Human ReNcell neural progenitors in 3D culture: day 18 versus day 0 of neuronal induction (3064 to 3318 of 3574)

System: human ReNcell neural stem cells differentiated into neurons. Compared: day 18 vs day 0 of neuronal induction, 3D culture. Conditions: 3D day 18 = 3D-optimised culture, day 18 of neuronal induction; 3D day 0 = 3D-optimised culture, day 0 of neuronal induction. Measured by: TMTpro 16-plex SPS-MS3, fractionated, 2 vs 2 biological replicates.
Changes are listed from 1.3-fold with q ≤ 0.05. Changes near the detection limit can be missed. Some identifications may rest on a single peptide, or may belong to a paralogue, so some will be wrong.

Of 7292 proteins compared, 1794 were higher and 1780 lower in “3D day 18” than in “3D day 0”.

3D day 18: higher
- Ufm1-specific protease 2 (UFSP2) [Q9NUQ7]  1.4×, 2/2 agree
- Ras-related protein Rab-10 (RAB10) [P61026]  1.4×, 2/2 agree
- Methionine--tRNA ligase, mitochondrial (MARS2) [Q96GW9]  1.4×, 2/2 agree
- Sortilin-related receptor (SORL1) [Q92673]  1.4×, 2/2 agree
- 3-keto-steroid reductase/17-beta-hydroxysteroid dehydrogenase 7 (HSD17B7) [P56937]  1.4×, 2/2 agree
- Adenylate kinase isoenzyme 1 (AK1) [P00568]  1.4×, 2/2 agree
- Ankyrin repeat domain-containing protein 13A (ANKRD13A) [Q8IZ07]  1.4×, 2/2 agree
- Phosphatidylinositol 3,4,5-trisphosphate 3-phosphatase and dual-specificity protein phosphatase PTEN (PTEN) [P60484]  1.4×, 2/2 agree
- Ephrin type-B receptor 3 (EPHB3) [P54753]  1.4×, 2/2 agree
- ProSAAS (PCSK1N) [Q9UHG2]  1.4×, 2/2 agree
- Glucoside xylosyltransferase 1 (GXYLT1) [Q4G148]  1.4×, 2/2 agree
- Retinoblastoma-like protein 2 (RBL2) [Q08999]  1.4×, 2/2 agree
- Sphingomyelin phosphodiesterase 4 (SMPD4) [Q9NXE4]  1.4×, 2/2 agree
- PX domain-containing protein kinase-like protein (PXK) [Q7Z7A4]  1.4×, 2/2 agree
- NF-kappa-B inhibitor-interacting Ras-like protein 2 (NKIRAS2) [Q9NYR9]  1.4×, 2/2 agree
- ADP-ribosylation factor-like protein 3 (ARL3) [P36405]  1.4×, 2/2 agree
- Beta-1,4-glucuronyltransferase 1 (B4GAT1) [O43505]  1.4×, 2/2 agree
- Serine/threonine-protein phosphatase 6 regulatory ankyrin repeat subunit B (ANKRD44) [Q8N8A2]  1.4×, 2/2 agree
- 3-hydroxyisobutyryl-CoA hydrolase, mitochondrial (HIBCH) [Q6NVY1]  1.4×, 2/2 agree
- Peptide-N(4)-(N-acetyl-beta-glucosaminyl)asparagine amidase (NGLY1) [Q96IV0]  1.4×, 2/2 agree
- Peripheral plasma membrane protein CASK (CASK) [O14936]  1.4×, 2/2 agree
- Ceramide synthase 4 (CERS4) [Q9HA82]  1.4×, 2/2 agree
- Protein scribble homolog (SCRIB) [Q14160]  1.4×, 2/2 agree
- Synaptotagmin-17 (SYT17) [Q9BSW7]  1.4×, 2/2 agree
- Inactive hydroxysteroid dehydrogenase-like protein 1 (HSDL1) [Q3SXM5]  1.4×, 2/2 agree
- DnaJ homolog subfamily C member 3 (DNAJC3) [Q13217]  1.4×, 2/2 agree
- Protein OS-9 (OS9) [Q13438]  1.4×, 2/2 agree
- Electron transfer flavoprotein-ubiquinone oxidoreductase, mitochondrial (ETFDH) [Q16134]  1.4×, 2/2 agree
- Macrophage immunometabolism regulator (MACIR) [Q96GV9]  1.4×, 2/2 agree
- Myelin protein zero-like protein 1 (MPZL1) [O95297]  1.4×, 2/2 agree
- Cytochrome b-c1 complex subunit Rieske, mitochondrial (UQCRFS1) [P47985]  1.4×, 2/2 agree
- Fasciculation and elongation protein zeta-1 (FEZ1) [Q99689]  1.4×, 2/2 agree
- Threonine synthase-like 1 (THNSL1) [Q8IYQ7]  1.4×, 2/2 agree
- UPF0538 protein C2orf76 (C2orf76) [Q3KRA6]  1.4×, 2/2 agree
- Coiled-coil domain-containing protein 91 (CCDC91) [Q7Z6B0]  1.4×, 2/2 agree
- Stomatin-like protein 3 (STOML3) [Q8TAV4]  1.4×, 2/2 agree
- TNF receptor-associated factor 6 (TRAF6) [Q9Y4K3]  1.4×, 2/2 agree
- Histone acetyltransferase KAT2B (KAT2B) [Q92831]  1.4×, 2/2 agree
- Sodium- and chloride-dependent glycine transporter 1 (SLC6A9) [P48067]  1.4×, 2/2 agree
- 3-phosphoinositide-dependent protein kinase 1 (PDPK1) [O15530]  1.4×, 2/2 agree
- Axin interactor, dorsalization-associated protein (AIDA) [Q96BJ3]  1.4×, 2/2 agree
- Outer mitochondrial transmembrane helix translocase (ATAD1) [Q8NBU5]  1.4×, 2/2 agree
- Sterol regulatory element-binding protein 1 (SREBF1) [P36956]  1.4×, 2/2 agree
- NPC intracellular cholesterol transporter 2 (NPC2) [P61916]  1.4×, 2/2 agree
- Vesicle-fusing ATPase (NSF) [P46459]  1.4×, 2/2 agree
- BCAS3 microtubule associated cell migration factor (BCAS3) [Q9H6U6]  1.4×, 2/2 agree
- WD repeat-containing protein 47 (WDR47) [O94967]  1.4×, 2/2 agree
- Endoplasmic reticulum resident protein 44 (ERP44) [Q9BS26]  1.4×, 2/2 agree
- Intraflagellar transport protein 172 homolog (IFT172) [Q9UG01]  1.4×, 2/2 agree
- GTPase NRas (NRAS) [P01111]  1.4×, 2/2 agree
- Crooked neck-like protein 1 (CRNKL1) [Q9BZJ0]  1.4×, 2/2 agree
- WD repeat-containing protein 35 (WDR35) [Q9P2L0]  1.4×, 2/2 agree
- Regulator of G-protein signaling 6 (RGS6) [P49758]  1.4×, 2/2 agree
- Guanine nucleotide-binding protein G(I)/G(S)/G(O) subunit gamma-2 (GNG2) [P59768]  1.4×, 2/2 agree
- Plexin-A1 (PLXNA1) [Q9UIW2]  1.4×, 2/2 agree
- MAP/microtubule affinity-regulating kinase 3 (MARK3) [P27448]  1.4×, 2/2 agree
- Copine-1 (CPNE1) [Q99829]  1.4×, 2/2 agree
- Syntaxin-4 (STX4) [Q12846]  1.4×, 2/2 agree
- Ras GTPase-activating protein 1 (RASA1) [P20936]  1.4×, 2/2 agree
- Four-jointed box protein 1 (FJX1) [Q86VR8]  1.4×, 2/2 agree
- Alpha-ketoglutarate-dependent dioxygenase alkB homolog 4 (ALKBH4) [Q9NXW9]  1.4×, 2/2 agree
- Mitoguardin 1 (MIGA1) [Q8NAN2]  1.4×, 2/2 agree
- GRAM domain-containing protein 4 (GRAMD4) [Q6IC98]  1.4×, 2/2 agree
- Mitochondrial carrier homolog 1 (MTCH1) [Q9NZJ7]  1.4×, 2/2 agree
- Rapamycin-insensitive companion of mTOR (RICTOR) [Q6R327]  1.4×, 2/2 agree
- H(+)/Cl(-) exchange transporter 3 (CLCN3) [P51790]  1.4×, 2/2 agree
- von Willebrand factor A domain-containing protein 8 (VWA8) [A3KMH1]  1.4×, 2/2 agree
- Hyccin (HYCC1) [Q9BYI3]  1.4×, 2/2 agree
- Fumarate hydratase, mitochondrial (FH) [P07954]  1.4×, 2/2 agree
- UBX domain-containing protein 6 (UBXN6) [Q9BZV1]  1.4×, 2/2 agree
- Carboxymethylenebutenolidase homolog (CMBL) [Q96DG6]  1.4×, 2/2 agree
- [Pyruvate dehydrogenase [acetyl-transferring]]-phosphatase 1, mitochondrial (PDP1) [Q9P0J1]  1.4×, 2/2 agree
- Kinesin-like protein KIF3B (KIF3B) [O15066]  1.4×, 2/2 agree
- Ubiquitin carboxyl-terminal hydrolase 32 (USP32) [Q8NFA0]  1.4×, 2/2 agree
- Paraneoplastic antigen Ma1 (PNMA1) [Q8ND90]  1.4×, 2/2 agree
- Non-selective voltage-gated ion channel VDAC2 (VDAC2) [P45880]  1.4×, 2/2 agree
- NudC domain-containing protein 2 (NUDCD2) [Q8WVJ2]  1.4×, 2/2 agree
- DDB1- and CUL4-associated factor 8 (DCAF8) [Q5TAQ9]  1.4×, 2/2 agree
- Vacuolar protein sorting-associated protein 16 homolog (VPS16) [Q9H269]  1.4×, 2/2 agree
- Peroxisomal biogenesis factor 3 (PEX3) [P56589]  1.4×, 2/2 agree
- Ras-related protein Rab-24 (RAB24) [Q969Q5]  1.4×, 2/2 agree
- Guanine nucleotide-binding protein G(s) subunit alpha isoforms short (GNAS) [P63092]  1.4×, 2/2 agree
- E3 ubiquitin-protein ligase ZNRF1 (ZNRF1) [Q8ND25]  1.4×, 2/2 agree
- Phosphoenolpyruvate carboxykinase [GTP], mitochondrial (PCK2) [Q16822]  1.4×, 2/2 agree
- Testis-expressed protein 10 (TEX10) [Q9NXF1]  1.4×, 2/2 agree
- Uncharacterized protein C3orf38 (C3orf38) [Q5JPI3]  1.4×, 2/2 agree
- Endoplasmic reticulum membrane protein complex subunit 7 (EMC7) [Q9NPA0]  1.4×, 2/2 agree
- Peroxisomal 2,4-dienoyl-CoA reductase [(3E)-enoyl-CoA-producing] (DECR2) [Q9NUI1]  1.4×, 2/2 agree
- NAD-dependent malic enzyme, mitochondrial (ME2) [P23368]  1.4×, 2/2 agree
- RNA 3'-terminal phosphate cyclase (RTCA) [O00442]  1.4×, 2/2 agree
- DmX-like protein 1 (DMXL1) [Q9Y485]  1.4×, 2/2 agree
- Prenylcysteine oxidase 1-like (PCYOX1L) [Q8NBM8]  1.4×, 2/2 agree
- Fas apoptotic inhibitory molecule 1 (FAIM) [Q9NVQ4]  1.4×, 2/2 agree
- Exonuclease 3'-5' domain-containing protein 2 (EXD2) [Q9NVH0]  1.4×, 2/2 agree
- Ceramide synthase 6 (CERS6) [Q6ZMG9]  1.4×, 2/2 agree
- Tissue-type plasminogen activator (PLAT) [P00750]  1.4×, 2/2 agree
- Lysine-specific demethylase 6B (KDM6B) [O15054]  1.4×, 2/2 agree
- Erlin-1 (ERLIN1) [O75477]  1.4×, 2/2 agree
- Cytochrome b-c1 complex subunit 2, mitochondrial (UQCRC2) [P22695]  1.4×, 2/2 agree
- Cadherin EGF LAG seven-pass G-type receptor 1 (CELSR1) [Q9NYQ6]  1.4×, 2/2 agree
- tRNA-dihydrouridine(20) synthase [NAD(P)+]-like (DUS2) [Q9NX74]  1.4×, 2/2 agree
- Disabled homolog 2-interacting protein (DAB2IP) [Q5VWQ8]  1.4×, 2/2 agree
- Inhibitor of nuclear factor kappa-B kinase-interacting protein (IKBIP) [Q70UQ0]  1.4×, 2/2 agree
- Rho-related GTP-binding protein RhoN (RND2) [P52198]  1.4×, 2/2 agree
- Required for meiotic nuclear division protein 1 homolog (RMND1) [Q9NWS8]  1.4×, 2/2 agree
- Serine/threonine-protein kinase ULK3 (ULK3) [Q6PHR2]  1.4×, 2/2 agree
- Acyl-coenzyme A diphosphatase NUDT19 (NUDT19) [A8MXV4]  1.4×, 2/2 agree
- E3 ubiquitin-protein ligase HACE1 (HACE1) [Q8IYU2]  1.4×, 2/2 agree
- Torsin-3A (TOR3A) [Q9H497]  1.4×, 2/2 agree
- Adenylyltransferase and sulfurtransferase MOCS3 (MOCS3) [O95396]  1.4×, 2/2 agree
- Carnitine O-palmitoyltransferase 1, liver isoform (CPT1A) [P50416]  1.4×, 2/2 agree
- G-protein coupled receptor-associated protein LMBRD2 (LMBRD2) [Q68DH5]  1.4×, 2/2 agree
- FYVE, RhoGEF and PH domain-containing protein 4 (FGD4) [Q96M96]  1.4×, 2/2 agree
- Striatin-interacting protein 1 (STRIP1) [Q5VSL9]  1.4×, 2/2 agree
- Carbohydrate sulfotransferase 10 (CHST10) [O43529]  1.4×, 2/2 agree
- Leucine-rich repeats and immunoglobulin-like domains protein 1 (LRIG1) [Q96JA1]  1.4×, 2/2 agree
- DnaJ homolog subfamily B member 2 (DNAJB2) [P25686]  1.4×, 2/2 agree
- Non-selective voltage-gated ion channel VDAC1 (VDAC1) [P21796]  1.4×, 2/2 agree
- Cyclin-dependent kinase 5 (CDK5) [Q00535]  1.4×, 2/2 agree
- Rap guanine nucleotide exchange factor 1 (RAPGEF1) [Q13905]  1.4×, 2/2 agree
- Glutamine--fructose-6-phosphate aminotransferase [isomerizing] 2 (GFPT2) [O94808]  1.4×, 2/2 agree
- RAB7A-interacting MON1-CCZ1 complex subunit 1 (RIMOC1) [A6NDU8]  1.4×, 2/2 agree
- Vacuolar protein sorting-associated protein 41 homolog (VPS41) [P49754]  1.4×, 2/2 agree
- Dolichyl-diphosphooligosaccharide--protein glycosyltransferase subunit 1 (RPN1) [P04843]  1.4×, 2/2 agree
- AP-2 complex subunit alpha-1 (AP2A1) [O95782]  1.4×, 2/2 agree
- Intraflagellar transport protein 56 (IFT56) [A0AVF1]  1.4×, 2/2 agree
- Myoferlin (MYOF) [Q9NZM1]  1.4×, 2/2 agree

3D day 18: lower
- Protein NEDD1 (NEDD1) [Q8NHV4]  1.4×, 2/2 agree
- Thioredoxin domain-containing protein 17 (TXNDC17) [Q9BRA2]  1.4×, 2/2 agree
- KRR1 small subunit processome component homolog (KRR1) [Q13601]  1.4×, 2/2 agree
- M-phase phosphoprotein 8 (MPHOSPH8) [Q99549]  1.4×, 2/2 agree
- Large ribosomal subunit protein uL1 (RPL10A) [P62906]  1.4×, 2/2 agree
- E3 SUMO-protein ligase RanBP2 (RANBP2) [P49792]  1.4×, 2/2 agree
- Deoxyribose-phosphate aldolase (DERA) [Q9Y315]  1.4×, 2/2 agree
- Cytoplasmic tRNA 2-thiolation protein 2 (CTU2) [Q2VPK5]  1.4×, 2/2 agree
- E3 ubiquitin-protein ligase RLIM (RLIM) [Q9NVW2]  1.4×, 2/2 agree
- Splicing regulatory glutamine/lysine-rich protein 1 (SREK1) [Q8WXA9]  1.4×, 2/2 agree
- DNA topoisomerase 1 (TOP1) [P11387]  1.4×, 2/2 agree
- Ras GTPase-activating protein nGAP (RASAL2) [Q9UJF2]  1.4×, 2/2 agree
- Synaptosomal-associated protein 29 (SNAP29) [O95721]  1.4×, 2/2 agree
- Eukaryotic translation initiation factor 3 subunit B (EIF3B) [P55884]  1.4×, 2/2 agree
- Beta-enolase (ENO3) [P13929]  1.4×, 2/2 agree
- Translational activator of cytochrome c oxidase 1 (TACO1) [Q9BSH4]  1.4×, 2/2 agree
- Complex I assembly factor TMEM126B, mitochondrial (TMEM126B) [Q8IUX1]  1.4×, 2/2 agree
- NF-kappa-B essential modulator (IKBKG) [Q9Y6K9]  1.4×, 2/2 agree
- FAS-associated factor 1 (FAF1) [Q9UNN5]  1.4×, 2/2 agree
- Cyclic AMP-dependent transcription factor ATF-6 beta (ATF6B) [Q99941]  1.4×, 2/2 agree
- Eukaryotic translation initiation factor 3 subunit E (EIF3E) [P60228]  1.4×, 2/2 agree
- Cathepsin D (CTSD) [P07339]  1.4×, 2/2 agree
- Palmitoyltransferase ZDHHC5 (ZDHHC5) [Q9C0B5]  1.4×, 2/2 agree
- Oxidation resistance protein 1 (OXR1) [Q8N573]  1.4×, 2/2 agree
- Protein SGT1 homolog (SUGT1) [Q9Y2Z0]  1.4×, 2/2 agree
- Caspase activity and apoptosis inhibitor 1 (CAAP1) [Q9H8G2]  1.4×, 2/2 agree
- Mesoderm induction early response protein 1 (MIER1) [Q8N108]  1.4×, 2/2 agree
- Uridine phosphorylase 1 (UPP1) [Q16831]  1.4×, 2/2 agree
- Interleukin-1 receptor accessory protein (IL1RAP) [Q9NPH3]  1.4×, 2/2 agree
- NADH dehydrogenase [ubiquinone] 1 alpha subcomplex assembly factor 3 (NDUFAF3) [Q9BU61]  1.4×, 2/2 agree
- DNA-directed RNA polymerase III subunit RPC5 (POLR3E) [Q9NVU0]  1.4×, 2/2 agree
- Thioredoxin domain-containing protein 8 (TXNDC8) [Q6A555]  1.4×, 2/2 agree
- DNA-directed RNA polymerase I subunit RPA43 (POLR1F) [Q3B726]  1.4×, 2/2 agree
- Small ribosomal subunit protein mS25 (MRPS25) [P82663]  1.4×, 2/2 agree
- Presequence protease, mitochondrial (PITRM1) [Q5JRX3]  1.4×, 2/2 agree
- Activity-dependent neuroprotector homeobox protein (ADNP) [Q9H2P0]  1.4×, 2/2 agree
- Zinc finger protein 24 (ZNF24) [P17028]  1.4×, 2/2 agree
- Phosphoglycerate mutase 1 (PGAM1) [P18669]  1.4×, 2/2 agree
- Peptidyl-prolyl cis-trans isomerase FKBP14 (FKBP14) [Q9NWM8]  1.4×, 2/2 agree
- Transcription elongation regulator 1 (TCERG1) [O14776]  1.4×, 2/2 agree
- Low molecular weight phosphotyrosine protein phosphatase (ACP1) [P24666]  1.4×, 2/2 agree
- WD repeat-containing protein 55 (WDR55) [Q9H6Y2]  1.4×, 2/2 agree
- Eukaryotic translation initiation factor 5 (EIF5) [P55010]  1.4×, 2/2 agree
- Fatty acid-binding protein 5 (FABP5) [Q01469]  1.4×, 2/2 agree
- BolA-like protein 2 (BOLA2) [Q9H3K6]  1.4×, 2/2 agree
- Protein TANC1 (TANC1) [Q9C0D5]  1.4×, 2/2 agree
- Muscleblind-like protein 1 (MBNL1) [Q9NR56]  1.4×, 2/2 agree
- tRNA (guanine-N(7)-)-methyltransferase (METTL1) [Q9UBP6]  1.4×, 2/2 agree
- TraB domain-containing protein (TRABD) [Q9H4I3]  1.4×, 2/2 agree
- Na(+)/H(+) exchange regulatory cofactor NHE-RF2 (NHERF2) [Q15599]  1.4×, 2/2 agree
- Acyl-CoA 6-desaturase (FADS2) [O95864]  1.4×, 2/2 agree
- Transmembrane protein 185A (TMEM185A) [Q8NFB2]  1.4×, 2/2 agree
- Nuclear protein MDM1 (MDM1) [Q8TC05]  1.4×, 2/2 agree
- MOB kinase activator 1B (MOB1B) [Q7L9L4]  1.4×, 2/2 agree
- Transforming acidic coiled-coil-containing protein 1 (TACC1) [O75410]  1.4×, 2/2 agree
- Parkinson disease protein 7 (PARK7) [Q99497]  1.4×, 2/2 agree
- p21-activated protein kinase-interacting protein 1 (PAK1IP1) [Q9NWT1]  1.4×, 2/2 agree
- Exosome complex component RRP40 (EXOSC3) [Q9NQT5]  1.4×, 2/2 agree
- Voltage-dependent L-type calcium channel subunit beta-2 (CACNB2) [Q08289]  1.4×, 2/2 agree
- Protein Abitram (ABITRAM) [Q9NX38]  1.4×, 2/2 agree
- Pinin (PNN) [Q9H307]  1.4×, 2/2 agree
- tRNA-dihydrouridine(16/17) synthase [NAD(P)(+)]-like (DUS1L) [Q6P1R4]  1.4×, 2/2 agree
- Coronin-1C (CORO1C) [Q9ULV4]  1.4×, 2/2 agree
- WD repeat-containing protein 46 (WDR46) [O15213]  1.4×, 2/2 agree
- Nucleoporin Nup43 (NUP43) [Q8NFH3]  1.4×, 2/2 agree
- Insulin-like growth factor 2 mRNA-binding protein 3 (IGF2BP3) [O00425]  1.4×, 2/2 agree
- ATP-dependent RNA helicase DDX54 (DDX54) [Q8TDD1]  1.4×, 2/2 agree
- Calmodulin-regulated spectrin-associated protein 1 (CAMSAP1) [Q5T5Y3]  1.4×, 2/2 agree
- Peptidyl-prolyl cis-trans isomerase FKBP5 (FKBP5) [Q13451]  1.4×, 2/2 agree
- Eukaryotic translation initiation factor 3 subunit C-like protein (EIF3CL) [B5ME19]  1.4×, 2/2 agree
- HAUS augmin-like complex subunit 6 (HAUS6) [Q7Z4H7]  1.4×, 2/2 agree
- Protein MAK16 homolog (MAK16) [Q9BXY0]  1.4×, 2/2 agree
- Lupus La protein (SSB) [P05455]  1.4×, 2/2 agree
- 1-phosphatidylinositol 4,5-bisphosphate phosphodiesterase gamma-1 (PLCG1) [P19174]  1.4×, 2/2 agree
- Protein mono-ADP-ribosyltransferase PARP4 (PARP4) [Q9UKK3]  1.4×, 2/2 agree
- Cyclin-dependent kinase 8 (CDK8) [P49336]  1.4×, 2/2 agree
- Bromodomain adjacent to zinc finger domain protein 2B (BAZ2B) [Q9UIF8]  1.4×, 2/2 agree
- Malignant T-cell-amplified sequence 1 (MCTS1) [Q9ULC4]  1.4×, 2/2 agree
- Galectin-1 (LGALS1) [P09382]  1.4×, 2/2 agree
- 1-phosphatidylinositol 4,5-bisphosphate phosphodiesterase gamma-2 (PLCG2) [P16885]  1.4×, 2/2 agree
- Gamma-taxilin (TXLNG) [Q9NUQ3]  1.4×, 2/2 agree
- Mitochondrial import inner membrane translocase subunit TIM50 (TIMM50) [Q3ZCQ8]  1.4×, 2/2 agree
- Probable U3 small nucleolar RNA-associated protein 11 (UTP11) [Q9Y3A2]  1.4×, 2/2 agree
- Small ribosomal subunit protein uS9m (MRPS9) [P82933]  1.4×, 2/2 agree
- Protein O-glucosyltransferase 3 (POGLUT3) [Q7Z4H8]  1.4×, 2/2 agree
- FAD-dependent oxidoreductase domain-containing protein 1 (FOXRED1) [Q96CU9]  1.4×, 2/2 agree
- Transcription intermediary factor 1-alpha (TRIM24) [O15164]  1.4×, 2/2 agree
- Rab GDP dissociation inhibitor beta (GDI2) [P50395]  1.4×, 2/2 agree
- Eukaryotic initiation factor 4A-I (EIF4A1) [P60842]  1.4×, 2/2 agree
- Eukaryotic translation initiation factor 3 subunit D (EIF3D) [O15371]  1.4×, 2/2 agree
- Golgi-associated PDZ and coiled-coil motif-containing protein (GOPC) [Q9HD26]  1.4×, 2/2 agree
- Dehydrodolichyl diphosphate synthase complex subunit NUS1 (NUS1) [Q96E22]  1.4×, 2/2 agree
- Cleavage and polyadenylation specificity factor subunit 6 (CPSF6) [Q16630]  1.4×, 2/2 agree
- SLIT-ROBO Rho GTPase-activating protein 2 (SRGAP2) [O75044]  1.4×, 2/2 agree
- Enhancer of mRNA-decapping protein 3 (EDC3) [Q96F86]  1.4×, 2/2 agree
- Ubiquitin-like protein 7 (UBL7) [Q96S82]  1.4×, 2/2 agree
- Uroporphyrinogen decarboxylase (UROD) [P06132]  1.4×, 2/2 agree
- Protein SON (SON) [P18583]  1.4×, 2/2 agree
- Poly(rC)-binding protein 1 (PCBP1) [Q15365]  1.4×, 2/2 agree
- Probable ATP-dependent RNA helicase DDX56 (DDX56) [Q9NY93]  1.4×, 2/2 agree
- Pachytene checkpoint protein 2 homolog (TRIP13) [Q15645]  1.4×, 2/2 agree
- Switch-associated protein 70 (SWAP70) [Q9UH65]  1.4×, 2/2 agree
- Splicing factor 3B subunit 1 (SF3B1) [O75533]  1.4×, 2/2 agree
- Dynein light chain roadblock-type 1 (DYNLRB1) [Q9NP97]  1.4×, 2/2 agree
- Mothers against decapentaplegic homolog 4 (SMAD4) [Q13485]  1.4×, 2/2 agree
- Protein FAM114A2 (FAM114A2) [Q9NRY5]  1.4×, 2/2 agree
- Vigilin (HDLBP) [Q00341]  1.4×, 2/2 agree
- Arf-GAP with GTPase, ANK repeat and PH domain-containing protein 3 (AGAP3) [Q96P47]  1.4×, 2/2 agree
- Nucleosome assembly protein 1-like 4 (NAP1L4) [Q99733]  1.4×, 2/2 agree
- [F-actin]-monooxygenase MICAL1 (MICAL1) [Q8TDZ2]  1.4×, 2/2 agree
- Polypeptide N-acetylgalactosaminyltransferase 1 (GALNT1) [Q10472]  1.4×, 2/2 agree
- Ras GTPase-activating-like protein IQGAP1 (IQGAP1) [P46940]  1.4×, 2/2 agree
- Transitional endoplasmic reticulum ATPase (VCP) [P55072]  1.4×, 2/2 agree
- DNA-directed RNA polymerase III subunit RPC1 (POLR3A) [O14802]  1.4×, 2/2 agree
- SWI/SNF complex subunit SMARCC2 (SMARCC2) [Q8TAQ2]  1.4×, 2/2 agree
- Ubiquitin carboxyl-terminal hydrolase 25 (USP25) [Q9UHP3]  1.4×, 2/2 agree
- Large ribosomal subunit protein eL19 (RPL19) [P84098]  1.4×, 2/2 agree
- Protein Hook homolog 3 (HOOK3) [Q86VS8]  1.4×, 2/2 agree
- Nuclear transport factor 2 (NUTF2) [P61970]  1.4×, 2/2 agree
- Thioredoxin-like protein 4B (TXNL4B) [Q9NX01]  1.4×, 2/2 agree
- Eukaryotic translation initiation factor 5A-1 (EIF5A) [P63241]  1.4×, 2/2 agree
- Large ribosomal subunit protein eL13 (RPL13) [P26373]  1.4×, 2/2 agree
- Ataxin-2 (ATXN2) [Q99700]  1.4×, 2/2 agree
- Pleckstrin homology domain-containing family A member 5 (PLEKHA5) [Q9HAU0]  1.4×, 2/2 agree
- ADP-ribosylation factor-binding protein GGA1 (GGA1) [Q9UJY5]  1.4×, 2/2 agree
- Small ribosomal subunit protein eS17 (RPS17) [P08708]  1.4×, 2/2 agree
- Zinc finger protein 830 (ZNF830) [Q96NB3]  1.4×, 2/2 agree
- Poly [ADP-ribose] polymerase 1 (PARP1) [P09874]  1.4×, 2/2 agree